# CARS2 – Probable cysteine--tRNA ligase, mitochondrial, Homo sapiens (entries 1 to 221 of 663)

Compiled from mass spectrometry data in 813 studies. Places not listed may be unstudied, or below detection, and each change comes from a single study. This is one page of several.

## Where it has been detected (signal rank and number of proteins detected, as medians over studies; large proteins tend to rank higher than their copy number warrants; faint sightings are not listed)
anterior lens capsule  #400 of 5500 (1 study)
VCaP cells  #490 of 6300 (2 studies, 320 to 660)
left ventricle myocardium  #450 of 2800 (1 study)
proximal tubular epithelial cells  #730 of 6400 (1 study)
MUTZ-3 cells  #600 of 4200 (1 study)
valve interstitial cells  #840 of 7600 (1 study)
patient-derived tumoroids  #830 of 6600 (1 study)
osteoblasts  #860 of 7100 (1 study)
prostate tumor orthograft (Homo sapiens with Mus musculus)  #560 of 3000 (1 study)
Huh7 xenograft tumor (Homo sapiens with Mus musculus)  #720 of 4400 (1 study)
Flp-In T-REx 293 cells  #1000 of 8300 (1 study)
U1 cells (Homo sapiens with Human immunodeficiency virus 1)  #910 of 6400 (1 study)
SW620 cells  #970 of 6700 (4 studies, 500 to 1700)
osteosarcoma cells  #1000 of 7100 (1 study)
occipital artery  #840 of 4200 (1 study)
OVSAHO cells  #930 of 5000 (1 study)
Hs 578T cells  #1000 of 5600 (2 studies, 940 to 1100)
SK-HEP-1 cells  #810 of 3600 (1 study)
PEO1 cells  #1100 of 6300 (1 study)
MCF10A cells  #1100 of 6000 (8 studies, middle half 870 to 1500)
A375R cells  #1100 of 5600 (1 study)
WM239A cells  #1300 of 7200 (1 study)
adrenal gland  #1200 of 6900 (2 studies, 650 to 1800)
LS180 cells  #1600 of 11000 (1 study)
prostate cancer organoids  #1300 of 7100 (1 study)
SW1463 cells  #1400 of 8600 (1 study)
KM12L4a cells  #1200 of 5600 (1 study)
N/TERT-1 keratinocytes  #1300 of 6900 (1 study)
JJN-3 cells  #1500 of 8400 (1 study)
jejunal enteroids  #1300 of 6700 (1 study)
HPB-ALL cells  #930 of 3200 (1 study)
bone marrow mesenchymal progenitor cells  #970 of 3500 (1 study)
SK-MEL-28 cells  #1400 of 7000 (2 studies, 1300 to 1500)
RCC4 cells  #1400 of 6300 (1 study)
U-87 MG cells  #1300 of 5200 (4 studies, 490 to 3600)
MDA-MB-435 cells  #810 of 2000 (1 study)
myospheres  #900 of 2500 (1 study)
PSN1 cells  #1700 of 8900 (1 study)
lymphoma cell lines  #1800 of 9100 (1 study)
LPS141 cells  #1500 of 6600 (1 study)
kidney tubulointerstitium  #1500 of 6800 (1 study)
limbal epithelial stem cells  #1200 of 4100 (1 study)
pericytes  #1500 of 6500 (1 study)
JHOC-5 cells  #1600 of 6900 (2 studies, 1100 to 2000)
C3A cells  #1100 of 3400 (1 study)
RMG-1 cells  #970 of 2500 (1 study)
gingival fibroblasts (Homo sapiens with Human alphaherpesvirus 1)  #1400 of 5200 (1 study)
CD4+ CAR-T cells  #1400 of 5100 (1 study)
A549-ACE2 cells (Homo sapiens with Severe acute respiratory syndrome-related coronavirus)  #1500 of 5700 (1 study)
colorectal cancer organoids  #1500 of 6200 (3 studies, 740 to 4000)
OCI-Ly1 cells  #1700 of 7900 (1 study)
LNCaP cells  #1500 of 6000 (7 studies, 1000 to 3000)
A673 cells  #1500 of 5900 (2 studies, 790 to 2300)
heart left ventricle  #1500 of 5500 (3 studies, 1400 to 2100)
liver metastasis  #1700 of 7000 (1 study)
cervical squamous cell carcinoma cells  #1600 of 6300 (1 study)
SCaBER cells  #1500 of 5400 (1 study)
TEX cells  #1700 of 6800 (1 study)
induced hepatocytes  #1600 of 5900 (1 study)
foreskin fibroblasts  #1500 of 5100 (2 studies, 1300 to 1700)
PLB-985 cells  #1600 of 5900 (1 study)
midbrain organoids  #1700 of 6300 (1 study)
CA1 region of hippocampus  #1500 of 5300 (1 study)
HepaRG cells  #990 of 2200 (2 studies, 910 to 1100)
kidney tubular epithelial cells  #2000 of 9200 (1 study)
T2 cells  #1500 of 4700 (1 study)
HL-60 cells  #1600 of 5500 (4 studies, 610 to 1800)
colon organoids  #1600 of 5400 (2 studies, 1500 to 1600)
MRC-5 cells  #1700 of 5900 (1 study)
bone marrow stromal stem cells  #1300 of 3700 (1 study)
T-REx-293 cells  #1800 of 7100 (2 studies, 1600 to 2000)
temporal artery  #1400 of 4200 (1 study)
LP-1 cells  #2000 of 8100 (1 study)
A431/CCKBR cells  #1300 of 3500 (1 study)
bone marrow mesenchymal stem cells  #1600 of 5500 (2 studies, 1500 to 1800)
pericytes (Homo sapiens with Human immunodeficiency virus 1 with Severe acute respiratory syndrome coronavirus 2)  #1800 of 6500 (1 study)
pericytes (Homo sapiens with Severe acute respiratory syndrome coronavirus 2)  #1800 of 6500 (1 study)
pancreatic cancer cells  #1700 of 5900 (2 studies, 1300 to 2100)
iPSC-derived astrocytes  #1800 of 6800 (4 studies, 1000 to 3300)
SW480 cells  #1900 of 7400 (6 studies, 1400 to 2300)
A-498 cells  #1900 of 7400 (1 study)
jejunal enterocytes  #1700 of 6200 (1 study)
glioblastoma cells  #1800 of 6400 (5 studies, 540 to 3300)
MRC-5 cells (Homo sapiens with Simian adenovirus Y25 with Severe acute respiratory syndrome coronavirus 2)  #1700 of 5900 (1 study)
H4 neuroglioma cells  #1300 of 3500 (1 study)
NCI-H1975 cells  #2000 of 7900 (1 study)
hepatic stellate cells  #1800 of 6400 (1 study)
colon goblet cells  #1900 of 6800 (1 study)
chronic lymphocytic leukemia cells  #1400 of 3800 (3 studies, 1300 to 2100)
OV231 cells  #1900 of 7200 (1 study)
heart  #1500 of 4200 (3 studies, 1400 to 2400)
retinal pigment epithelium  #1900 of 7100 (1 study)
MKL-1 cells (Homo sapiens with Merkel cell polyomavirus)  #1400 of 3900 (1 study)
prostate cancer cells  #1900 of 7100 (3 studies, 530 to 4400)
U251 cells  #1700 of 5400 (3 studies, 1300 to 2100)
cancer cell lines  #1900 of 6900 (2 studies, 1800 to 2100)
transplanted colon organoids  #1600 of 4700 (1 study)
WaGa cells (Homo sapiens with Merkel cell polyomavirus)  #1500 of 4200 (1 study)
SU.86.86 cells  #2100 of 7900 (1 study)
Hep3B2.1-7 cells  #1900 of 6600 (1 study)
CHLA-266 cells  #1200 of 2700 (1 study)
IGROV1 cells  #1700 of 5200 (1 study)
Tig120 fibroblasts  #1400 of 3500 (1 study)
Kasumi-1 cells  #1600 of 4500 (3 studies, 1300 to 2200)
astrocytes (Homo sapiens with Human immunodeficiency virus 1 with Severe acute respiratory syndrome coronavirus 2)  #1800 of 5600 (1 study)
kidney cortex  #1700 of 4600 (2 studies, 1400 to 1900)
primary hepatocytes  #1800 of 5400 (2 studies)
trophoblast stem cells  #1800 of 5200 (2 studies, 1600 to 2000)
liver spheroids  #1900 of 5900 (1 study)
CD4+ T cells  #2200 of 7700 (2 studies, 1500 to 2800)
MIA PaCa-2 cells  #1900 of 6100 (9 studies, middle half 1100 to 2100)
RC-K8 cells  #2200 of 7800 (1 study)
HaCaT cells (Homo sapiens with Human alphaherpesvirus 1)  #1900 of 5800 (1 study)
ovarian clear cell carcinoma cells  #1900 of 6100 (1 study)
organotypic epidermis  #2000 of 6700 (1 study)
choroid plexus organoids  #2000 of 6300 (1 study)
naive T cells  #1800 of 5400 (1 study)
endometrium  #1600 of 4000 (1 study)
skeletal muscle  #1600 of 4200 (5 studies, 1100 to 2300)
kidney tubules  #1800 of 5000 (1 study)
blood outgrowth endothelial cells  #2300 of 8300 (1 study)
22Rv1 cells  #1900 of 5600 (6 studies, 1700 to 3400)
pancreatic islets  #1900 of 5800 (2 studies, 980 to 2900)
A431 cells  #2200 of 7900 (3 studies, 1400 to 2600)
GP2d cells  #2000 of 6200 (1 study)
lung endothelial cells  #2300 of 8500 (1 study)
liver endothelial cells  #2300 of 8400 (1 study)
monocyte-derived macrophages  #1900 of 5700 (7 studies, 1100 to 3100)
giant cell tumor of bone cells  #2100 of 7000 (1 study)
enteroids  #2000 of 6300 (1 study)
colorectal adenoma  #1800 of 5200 (2 studies, 1400 to 2200)
SF188 cells  #1300 of 2800 (1 study)
D283 Med cells  #2500 of 9600 (1 study)
U937 cells  #1900 of 5400 (6 studies, 810 to 2700)
NCI-H929 cells  #2400 of 8500 (1 study)
astrocytes (Homo sapiens with Severe acute respiratory syndrome coronavirus 2)  #1900 of 5600 (1 study)
A2780 cells  #2200 of 7300 (3 studies, 1800 to 2700)
neuroepithelial stem cells  #1500 of 3200 (1 study)
PL-21 cells  #2000 of 5700 (1 study)
Panc 10.05 cells  #1900 of 5500 (1 study)
skeletal muscle myotubes  #1500 of 3400 (2 studies, 1200 to 1900)
KM12C cells  #2200 of 6800 (1 study)
MOLM-13 cells  #2000 of 5800 (3 studies, 1300 to 2100)
OPM-2 cells  #2400 of 8100 (1 study)
mesenchymal stem cells  #2100 of 6300 (3 studies, 1200 to 5100)
ML-2 cells  #2000 of 5800 (1 study)
differentiated neurons  #1500 of 3200 (1 study)
KURAMOCHI cells  #1900 of 5100 (1 study)
hepatocytes  #1600 of 3800 (6 studies, 1500 to 2100)
left atrium  #1900 of 5300 (1 study)
MV4-11 cells  #2200 of 6700 (5 studies, 1200 to 2400)
keratinocytes  #1700 of 4000 (5 studies, 1500 to 2900)
HCT-15 cells  #2000 of 5400 (1 study)
brain endothelial cells  #2500 of 8500 (1 study)
BE(2)-C cells  #2300 of 7400 (1 study)
Huh7 cells (Homo sapiens with MERS coronavirus)  #2200 of 6900 (1 study)
HEK293 cells  #2300 of 7100 (32 studies, middle half 1800 to 2900)
glioblastoma stem cells  #1300 of 2500 (1 study)
MDA-MB-468 cells  #2100 of 6200 (4 studies, 1600 to 2800)
HEK293T cells (Homo sapiens with Severe acute respiratory syndrome coronavirus 2)  #2000 of 5200 (1 study)
THP-1 cells  #1900 of 4800 (13 studies, middle half 1600 to 2300)
adipocytes  #1700 of 3700 (2 studies, 1100 to 2200)
iPSC-derived neural cells  #2500 of 8300 (1 study)
OCI-AML2 cells  #2000 of 5200 (2 studies, 1200 to 2700)
aortic endothelial cells  #2500 of 8600 (1 study)
kidney endothelial cells  #2500 of 8500 (1 study)
A375 cells  #2200 of 6200 (10 studies, middle half 2000 to 3400)
leukemic stem/progenitor cells  #2400 of 7800 (1 study)
intestinal epithelial cell monolayers  #2000 of 5500 (1 study)
kidney  #1800 of 4200 (4 studies, 1700 to 2600)
cardiac endothelial cells  #2500 of 8400 (1 study)
iPSC-derived neurons  #2300 of 6900 (5 studies, 1800 to 3300)
SaOS-2 cells  #2000 of 5400 (2 studies, 1500 to 2500)
lung adenocarcinoma cells  #2300 of 7100 (2 studies, 2200 to 2500)
HepG2 cells  #2200 of 6400 (18 studies, middle half 2000 to 2400)
HT-29 cells  #2400 of 7500 (5 studies, 1800 to 3100)
hippocampal graft (Homo sapiens with Mus musculus)  #2400 of 7600 (1 study)
CD8+ CAR-T cells  #2200 of 6400 (1 study)
cholangiocytes  #2400 of 7500 (1 study)
skin tumor  #2200 of 6500 (1 study)
LS1034 cells  #2500 of 7900 (1 study)
HSMM-C3 cells  #1800 of 4100 (1 study)
thoracic aorta  #2300 of 6800 (1 study)
HT-1080 cells  #2500 of 8200 (3 studies, 2400 to 2900)
BT-549 cells  #2200 of 5900 (4 studies, 1100 to 2800)
jejunal mucosa  #2300 of 6400 (1 study)
synovial fibroblasts  #2200 of 6000 (1 study)
cancer-associated fibroblasts  #2300 of 6700 (2 studies, 2000 to 2700)
OE19 cells  #1600 of 3200 (1 study)
interventricular septum  #2100 of 5400 (1 study)
iPSC-derived microglia  #2300 of 6700 (2 studies, 2300 to 2400)
memory T cells  #2100 of 5500 (1 study)
cultured breast cell line  #2400 of 6900 (1 study)
SK-OV-3 cells  #2000 of 4900 (1 study)
SET-2 cells  #2200 of 5900 (1 study)
bladder cancer cell lines  #2000 of 4900 (1 study)
colorectal tumor  #2000 of 5100 (4 studies, 1500 to 3200)
Mono-Mac-6 cells  #2200 of 6000 (1 study)
SK-MEL-147 cells  #2600 of 8000 (1 study)
EOL-1 cells  #2200 of 5900 (1 study)
OECM-1 cells  #2300 of 6700 (1 study)
A549 cells (Homo sapiens with Human adenovirus C serotype 5)  #2200 of 5600 (1 study)
NCI-H660 cells  #2800 of 9500 (1 study)
LM3 cells  #2100 of 5300 (1 study)
AML blasts  #2200 of 5800 (2 studies, 1900 to 2500)
microglia  #2500 of 7200 (1 study)
BT-20 cells  #2600 of 8100 (1 study)
SNU-387 cells  #2300 of 6300 (2 studies, 2200 to 2500)
right atrium  #2100 of 5200 (2 studies, 2000 to 2200)
lung  #2800 of 8800 (3 studies, 2600 to 3500)
AGS cells  #2100 of 5300 (3 studies, 1900 to 2100)
MDA-MB-231 cells  #2300 of 6200 (15 studies, middle half 1900 to 3000)
mobilized peripheral blood CD34+ cells  #2700 of 8300 (1 study)
2-cell embryo  #2300 of 6100 (1 study)
QBI-293 cells  #2500 of 7000 (1 study)
SEM cells  #2700 of 8100 (1 study)
iPSC-derived cardiac cells  #2400 of 6800 (1 study)
embryoid bodies  #2500 of 7200 (1 study)
myocardium  #1600 of 2800 (1 study)
left ventricle  #2100 of 5000 (5 studies, 1700 to 3000)
gastric cancer cell lines  #2600 of 7500 (1 study)